**Tfrc (Transferrin receptor protein 1), Mus musculus (entries 1 to 274 of 549)**

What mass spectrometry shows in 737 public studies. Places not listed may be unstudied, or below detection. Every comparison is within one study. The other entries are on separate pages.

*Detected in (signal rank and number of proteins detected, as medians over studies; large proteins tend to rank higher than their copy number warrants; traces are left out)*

- reticulocytes [rank 8 of 2000 (1 study)]
- ML-1 cells [rank 74 of 7000 (1 study)]
- preosteoclasts [rank 140 of 5600 (1 study)]
- B16 cells [rank 150 of 5600 (1 study)]
- B16-F10 cells [rank 180 of 7400 (1 study)]
- NSC-34 cells [rank 170 of 6300 (1 study)]
- KP-1 cells [rank 130 of 3600 (1 study)]
- KPK cells [rank 140 of 3700 (1 study)]
- colon epithelium (Mus musculus with Citrobacter rodentium) [rank 180 of 6300 (1 study)]
- forebrain [rank 210 of 7600 (1 study)]
- cerebral microvessels [rank 120 of 2300 (1 study)]
- N9 microglia [rank 200 of 6300 (1 study)]
- osteoclasts [rank 160 of 3400 (1 study)]
- ascites [rank 120 of 1500 (2 studies, 100 to 140)]
- cytotoxic T cells [rank 260 of 6600 (5 studies, 140 to 370)]
- bone marrow [rank 180 of 2600 (5 studies, 160 to 420)]
- lymph node T cells [rank 310 of 7000 (1 study)]
- T-cell blasts [rank 240 of 4100 (1 study)]
- LM3 cells [rank 310 of 5800 (1 study)]
- BV-2 cells [rank 320 of 6000 (5 studies, 140 to 1000)]
- MEF cells [rank 300 of 5100 (1 study)]
- femur [rank 330 of 6200 (1 study)]
- Th17 cells [rank 300 of 4600 (2 studies, 160 to 440)]
- pelvis [rank 350 of 6100 (1 study)]
- Th2 cells [rank 390 of 7200 (2 studies, 110 to 670)]
- MPC3 cells [rank 230 of 2500 (1 study)]
- forearm bone [rank 380 of 6400 (1 study)]
- Hoxb8-FL cells [rank 240 of 2600 (1 study)]
- brain endothelial cells [rank 260 of 3100 (7 studies, 100 to 570)]
- J774A.1 cells [rank 270 of 3200 (2 studies, 220 to 320)]
- lung fibroblasts [rank 410 of 7100 (1 study)]
- CD8+ T cells [rank 410 of 6500 (14 studies, middle half 240 to 660)]
- diaphragm [rank 400 of 6100 (1 study)]
- lineage-negative bone marrow cells [rank 330 of 4000 (1 study)]
- Ba/F3 cells [rank 370 of 4900 (3 studies, 230 to 900)]
- lung tumor-derived cells [rank 230 of 1800 (1 study)]
- MutuDC cells [rank 440 of 6400 (1 study)]
- CGR8 cells [rank 420 of 6000 (1 study)]
- calvaria [rank 370 of 4600 (1 study)]
- IMG microglial cells [rank 500 of 7700 (2 studies, 400 to 600)]
- CLU177 cells [rank 380 of 4100 (1 study)]
- activated CD4+ T cells [rank 400 of 4600 (2 studies, 370 to 440)]
- activated splenocytes [rank 430 of 5000 (1 study)]
- LLC cells [rank 480 of 5500 (1 study)]
- colon epithelial cells [rank 450 of 4700 (5 studies, 240 to 540)]
- spinal cord neural stem cells [rank 500 of 5400 (1 study)]
- mixed forebrain culture [rank 390 of 3300 (1 study)]
- cortical cultures [rank 450 of 4200 (1 study)]
- Y1 cells [rank 410 of 3400 (1 study)]
- cortico-hippocampal neurons [rank 430 of 3800 (1 study)]
- hematopoietic progenitor cells [rank 570 of 6600 (1 study)]
- pancreatic cancer cells [rank 610 of 7100 (1 study)]
- cortical astrocytes [rank 590 of 6500 (1 study)]
- Pfa1 cells [rank 480 of 4100 (1 study)]
- blood myeloid cells [rank 580 of 6000 (1 study)]
- blood plasma [rank 190 of 630 (14 studies, middle half 160 to 220)]
- head [rank 590 of 5800 (1 study)]
- blood serum [rank 200 of 680 (4 studies, 75 to 500)]
- primary neurons [rank 560 of 5000 (2 studies, 440 to 670)]
- MIN6 cells [rank 600 of 5600 (2 studies, 540 to 650)]
- kidney medullary cells [rank 520 of 4200 (1 study)]
- immortalized bone marrow-derived macrophages [rank 530 of 4400 (5 studies, 480 to 700)]
- Pfa1 embryonic fibroblasts [rank 350 of 1900 (1 study)]
- somites [rank 710 of 7500 (1 study)]
- pancreatic cancer organoids [rank 580 of 5100 (1 study)]
- embryonic stem cells [rank 580 of 4900 (26 studies, middle half 470 to 830)]
- RAW264.7 cells (Mus musculus with Streptococcus suis) [rank 440 of 2800 (1 study)]
- gastruloids [rank 590 of 5000 (1 study)]
- cortical cultures (Mus musculus with Human alphaherpesvirus 1) [rank 530 of 4100 (1 study)]
- synovial fluid [rank 370 of 2000 (1 study)]
- Hoxb8 progenitor cells [rank 580 of 4800 (1 study)]
- Neuro-2a cells [rank 610 of 5200 (4 studies, 330 to 980)]
- embryo head [rank 730 of 7400 (1 study)]
- immortalized macrophages [rank 500 of 3400 (2 studies, 320 to 690)]
- activated B cells [rank 770 of 7800 (2 studies, 580 to 960)]
- E0771 cells [rank 680 of 6000 (1 study)]
- cortical neurons (Mus musculus with West Nile virus) [rank 620 of 4800 (1 study)]
- mini-oocytes [rank 690 of 6000 (1 study)]
- bone marrow-derived macrophages [rank 630 of 5100 (11 studies, middle half 500 to 1100)]
- posterior presomitic mesoderm [rank 780 of 7400 (1 study)]
- muscle satellite cells [rank 480 of 2700 (1 study)]
- tenocytes [rank 730 of 6200 (1 study)]
- spleen [rank 740 of 6300 (12 studies, middle half 280 to 940)]
- anterior presomitic mesoderm [rank 820 of 7500 (1 study)]
- NCU10K cells [rank 570 of 3600 (1 study)]
- cultured hippocampal neurons [rank 640 of 4400 (1 study)]
- CT26 cells [rank 440 of 2100 (1 study)]
- preCFU-E bone marrow progenitors [rank 650 of 4400 (1 study)]
- cortical neurons [rank 690 of 4900 (9 studies, middle half 600 to 1100)]
- activated T cells [rank 480 of 2300 (1 study)]
- bone marrow pro/pre-B cells [rank 660 of 4200 (1 study)]
- embryonic fibroblasts [rank 720 of 5000 (25 studies, middle half 480 to 1400)]
- BMA3.1A7 cells [rank 770 of 5500 (1 study)]
- RAW264.7 cells [rank 730 of 4900 (5 studies, 500 to 1200)]
- colon (Mus musculus with Citrobacter rodentium) [rank 740 of 4700 (1 study)]
- C2C12 cells [rank 840 of 6100 (2 studies, 690 to 990)]
- intestinal organoids [rank 760 of 4600 (3 studies, 400 to 1600)]
- fibroblasts [rank 900 of 6400 (2 studies, 690 to 1100)]
- RIL-175 cells [rank 490 of 1900 (1 study)]
- intestinal crypt (Paneth cell-enriched) [rank 360 of 1000 (1 study)]
- cancer-associated fibroblasts [rank 840 of 5500 (1 study)]
- morula [rank 570 of 2400 (4 studies, 360 to 1000)]
- intestinal epithelial cells [rank 980 of 7300 (1 study)]
- blood progenitor cells [rank 1100 of 8300 (1 study)]
- lung tumor [rank 830 of 5000 (2 studies, 740 to 930)]
- J774A.1 cells (Mus musculus with Mycobacterium smegmatis) [rank 240 of 430 (1 study)]
- TtT/GF cells [rank 530 of 2000 (1 study)]
- hippocampal slice culture [rank 510 of 1800 (1 study)]
- prefrontal cortex [rank 910 of 5600 (4 studies, 530 to 1500)]
- primary myoblasts [rank 860 of 5000 (2 studies, 460 to 1300)]
- CD4+ T cells [rank 1000 of 7100 (6 studies, 410 to 3300)]
- spermatocytes [rank 1000 of 7000 (1 study)]
- small cell lung cancer cells [rank 940 of 5700 (1 study)]
- hippocampal neurons [rank 1100 of 7300 (2 studies, 920 to 1200)]
- EpH4 cells [rank 530 of 1800 (1 study)]
- MH22a cells [rank 1000 of 6300 (1 study)]
- small intestine epithelium [rank 830 of 4200 (2 studies, 520 to 1100)]
- thalamus [rank 1200 of 8800 (1 study)]
- gastric epithelial cells [rank 850 of 4400 (1 study)]
- mIMCD-3 cells [rank 920 of 5100 (2 studies, 910 to 940)]
- pre-B cells [rank 710 of 3000 (2 studies, 280 to 1100)]
- 8-cell embryo [rank 570 of 1900 (4 studies, 470 to 880)]
- intestinal smooth muscle [rank 410 of 960 (1 study)]
- C2C12 myotubes [rank 810 of 3700 (4 studies, 460 to 2200)]
- alveolar type 2 cells [rank 820 of 3700 (1 study)]
- neuroblastoma tumor [rank 1200 of 8200 (2 studies, 1200 to 1300)]
- hepatoma cells [rank 1300 of 8600 (1 study)]
- natural killer cells [rank 950 of 4600 (2 studies, 450 to 1400)]
- NIH-3T3 cells [rank 960 of 4600 (8 studies, middle half 680 to 1200)]
- embryo [rank 1000 of 5400 (2 studies, 750 to 1300)]
- GT1-7 cells [rank 870 of 3700 (1 study)]
- jejunum [rank 1100 of 5400 (3 studies, 300 to 1300)]
- induced regulatory T cells [rank 890 of 3800 (1 study)]
- distal colon [rank 1100 of 6000 (1 study)]
- heart left ventricle [rank 790 of 2900 (7 studies, 600 to 1500)]
- lung adenocarcinoma cells [rank 1100 of 5500 (1 study)]
- ileum [rank 940 of 3800 (2 studies, 820 to 1100)]
- cardiomyocytes [rank 650 of 1800 (3 studies, 630 to 650)]
- neocortex [rank 1100 of 5100 (1 study)]
- tail tendon [rank 750 of 2300 (1 study)]
- T cells [rank 1200 of 6100 (3 studies, 700 to 1800)]
- oocytes [rank 950 of 3600 (5 studies, 340 to 2800)]
- spinal cord stem cell cultures [rank 1100 of 4900 (1 study)]
- pluripotent stem cells [rank 1300 of 7000 (1 study)]
- left atrium [rank 1200 of 5300 (2 studies, 920 to 1400)]
- neural retina [rank 1300 of 6200 (2 studies, 1000 to 1500)]
- bEnd.3 cells [rank 1200 of 5300 (2 studies)]
- cortical GFP-negative cells [rank 1000 of 3900 (2 studies, 450 to 1600)]
- tibialis anterior muscle [rank 900 of 3000 (1 study)]
- germinal vesicle oocytes [rank 1000 of 3800 (2 studies, 980 to 1100)]
- cerebrospinal fluid [rank 710 of 1800 (5 studies, 470 to 880)]
- colonic mucus [rank 650 of 1500 (1 study)]
- pulmonary artery smooth muscle cells [rank 790 of 2200 (1 study)]
- microglia [rank 1300 of 6000 (5 studies, 560 to 4200)]
- heart infarct border zone [rank 920 of 2900 (1 study)]
- lung [rank 1300 of 5800 (15 studies, middle half 1200 to 2200)]
- podocytes [rank 1500 of 7400 (1 study)]
- flexor digitorum brevis muscle [rank 710 of 1700 (1 study)]
- colon [rank 1000 of 3400 (11 studies, middle half 810 to 1300)]
- cecal submucosal edema [rank 790 of 2100 (1 study)]
- proximal colon [rank 1300 of 5900 (1 study)]
- macrophages [rank 1300 of 5500 (2 studies, 720 to 1900)]
- muscle stem cells [rank 1400 of 5900 (2 studies, 900 to 1800)]
- 4-cell embryo [rank 740 of 1700 (4 studies, 490 to 1100)]
- leukemia stem cells [rank 1400 of 6100 (2 studies, 750 to 2100)]
- pancreatic epithelial cells [rank 1300 of 5400 (1 study)]
- full-grown oocytes [rank 1000 of 3200 (2 studies, 640 to 1400)]
- nucleus pulposus [rank 1200 of 4300 (1 study)]
- thymus [rank 1600 of 7800 (3 studies, 1100 to 2600)]
- right atrium [rank 1400 of 5500 (2 studies, 1200 to 1600)]
- Hoxb8-derived neutrophils [rank 1200 of 3900 (1 study)]
- testis [rank 1500 of 5900 (7 studies, 570 to 2900)]
- back skin [rank 1100 of 3600 (1 study)]
- fetal liver HSPCs [rank 1200 of 3800 (1 study)]
- AML12 cells [rank 1200 of 4100 (3 studies, 1100 to 1400)]
- skeletal muscle fibers [rank 780 of 1700 (2 studies, 730 to 840)]
- Hepa 1-6 cells [rank 1500 of 6100 (2 studies, 680 to 2400)]
- 2-cell embryo [rank 940 of 2200 (1 study)]
- right ventricle [rank 1400 of 4900 (3 studies, 980 to 2500)]
- lymph node fibroblastic reticular cells [rank 1100 of 2800 (1 study)]
- cortex [rank 1500 of 5400 (2 studies, 1200 to 1800)]
- muscle [rank 1200 of 3500 (1 study)]
- neural stem cells [rank 1300 of 4000 (3 studies, 900 to 1500)]
- brain [rank 1500 of 5500 (38 studies, middle half 1100 to 2200)]
- bone marrow-derived dendritic cells [rank 1200 of 3200 (1 study)]
- MII oocytes [rank 1500 of 5200 (3 studies, 880 to 1600)]
- lacrimal gland [rank 780 of 1500 (1 study)]
- left ventricle [rank 1400 of 4800 (5 studies, 1100 to 2500)]
- late 2-cell embryo [rank 1500 of 5200 (2 studies)]
- cortical projection neurons [rank 790 of 1400 (1 study)]
- heart [rank 1300 of 3900 (29 studies, middle half 750 to 1800)]
- granulosa cells [rank 1200 of 3200 (1 study)]
- ovary [rank 1800 of 6900 (2 studies, 1600 to 2000)]
- lens [rank 1200 of 3100 (2 studies, 980 to 1400)]
- B cells [rank 1700 of 6000 (3 studies, 170 to 2900)]
- dentate gyrus [rank 1600 of 4700 (1 study)]
- cerebellum [rank 1700 of 5500 (9 studies, middle half 1500 to 2400)]
- cerebral cortex [rank 1600 of 5000 (13 studies, middle half 1300 to 2000)]
- late 1-cell embryo [rank 1700 of 5200 (2 studies, 1600 to 1700)]
- intestine [rank 1800 of 6000 (4 studies, 280 to 2900)]
- 1-cell embryo [rank 1200 of 2500 (1 study)]
- large intestine [rank 2000 of 7300 (1 study)]
- splenic red pulp macrophages [rank 1900 of 6400 (1 study)]
- glomeruli [rank 2300 of 9700 (1 study)]
- small intestine [rank 1900 of 6000 (2 studies, 1600 to 2100)]
- Hoxb8-derived macrophages [rank 1700 of 5100 (2 studies, 890 to 2600)]
- spleen B cells [rank 1900 of 5900 (2 studies, 1600 to 2100)]
- blood basophils [rank 1500 of 3700 (1 study)]
- spermatogonia [rank 1900 of 5900 (2 studies, 830 to 3000)]
- dorsal root ganglion [rank 2200 of 7900 (3 studies, 440 to 2400)]
- glomerulus [rank 1600 of 4200 (3 studies, 1100 to 2200)]
- alveolar macrophages [rank 1600 of 4000 (1 study)]
- Purkinje cells [rank 1300 of 2600 (1 study)]
- pancreatic islets [rank 2300 of 8400 (3 studies, 900 to 3300)]
- retina [rank 1700 of 4600 (8 studies, middle half 1400 to 1900)]
- kidney tubules [rank 2000 of 6100 (2 studies, 1900 to 2000)]
- ventral tegmental area [rank 1500 of 3200 (1 study)]
- corpus callosum [rank 1900 of 5100 (2 studies, 1200 to 2500)]
- thoracic aorta [rank 2300 of 7900 (1 study)]
- brainstem [rank 1800 of 5000 (2 studies, 1300 to 2400)]
- skeletal muscle [rank 1600 of 3700 (10 studies, middle half 1000 to 2100)]
- aortic arch [rank 1100 of 1700 (1 study)]
- frontal cortex [rank 2000 of 5400 (2 studies, 1100 to 2800)]
- kidney [rank 2000 of 5500 (22 studies, middle half 1700 to 2600)]
- nucleus accumbens [rank 2000 of 5400 (1 study)]
- hippocampus [rank 1800 of 4500 (35 studies, middle half 1500 to 2200)]
- type II pneumocytes [rank 1100 of 1600 (1 study)]
- extensor digitorum longus muscle [rank 1600 of 3400 (2 studies, 900 to 2300)]
- hippocampal CA pyramidal cell layer [rank 1700 of 3800 (1 study)]
- stomach [rank 2400 of 7700 (3 studies, 1900 to 2700)]
- cardiac outflow tract [rank 2200 of 6200 (1 study)]
- γδT17 cells [rank 2200 of 6100 (1 study)]
- blastocyst [rank 1800 of 4300 (4 studies, 820 to 2900)]
- retinal progenitor cells [rank 1900 of 4700 (1 study)]
- reprogrammed hepatocytes [rank 1800 of 3800 (1 study)]
- adipose tissue [rank 2400 of 6500 (1 study)]
- brown adipose tissue [rank 2000 of 4700 (8 studies, middle half 1100 to 2400)]
- iKras PDAC cells [rank 2100 of 5100 (1 study)]
- soleus muscle [rank 2100 of 4800 (5 studies, 840 to 2500)]
- astrocytes [rank 2400 of 6200 (1 study)]
- muscle-tendon junction [rank 1800 of 3400 (1 study)]
- hypothalamus [rank 2400 of 6300 (5 studies, 2200 to 2800)]
- pericytes [rank 2200 of 5000 (1 study)]
- liver [rank 2300 of 5400 (53 studies, middle half 1300 to 3100)]
- preMegE bone marrow progenitors [rank 2100 of 4200 (1 study)]
- hepatocytes [rank 2600 of 6600 (3 studies, 1200 to 2800)]
- 3T3-L1 adipocytes [rank 1800 of 3000 (1 study)]
- round spermatids [rank 2600 of 6100 (2 studies, 2300 to 2800)]
- striatum [rank 2600 of 6100 (6 studies, 1200 to 3400)]
- sciatic nerve [rank 2800 of 6700 (4 studies, 1900 to 3400)]
- submandibular gland [rank 2100 of 3900 (1 study)]
- embryonic cerebral cortex [rank 2700 of 6200 (2 studies, 2500 to 2800)]
- paw skin [rank 2900 of 6900 (2 studies, 2800 to 2900)]
- quadriceps muscle [rank 2300 of 4200 (2 studies, 1900 to 2700)]
- dentate gyrus granule cell layer [rank 2200 of 3700 (1 study)]
- forepaw [rank 2100 of 3500 (1 study)]
- bone marrow inflammatory monocytes [rank 2900 of 6700 (1 study)]
- spinal cord [rank 2000 of 3300 (3 studies, 1300 to 2900)]
- gastrocnemius muscle [rank 2400 of 4300 (2 studies, 1700 to 3000)]
- olfactory bulb [rank 2600 of 5200 (2 studies, 2000 to 3200)]
- forebrain excitatory neurons [rank 2500 of 4700 (1 study)]
- pancreas [rank 3000 of 7000 (3 studies, 1800 to 3200)]
- bone marrow monocytes [rank 2500 of 4200 (1 study)]
- hippocampal graft (Homo sapiens with Mus musculus) [rank 3400 of 7600 (1 study)]
- tendon [rank 2400 of 3600 (1 study)]
- gonadal white adipocytes [rank 3500 of 7600 (1 study)]
- subcutaneous adipose tissue [rank 3800 of 8700 (1 study)]
- Paneth cells (Mus musculus with Salmonella enterica) [rank 2800 of 4600 (1 study)]
- Paneth cells [rank 2800 of 4600 (1 study)]
- sublingual gland [rank 2600 of 3900 (1 study)]
- epididymal white adipose tissue [rank 3100 of 5500 (4 studies, 1700 to 3400)]
- visceral adipose tissue [rank 3900 of 8700 (1 study)]
- circle of Willis [rank 2700 of 4000 (1 study)]
- cecum [rank 2800 of 4200 (1 study)]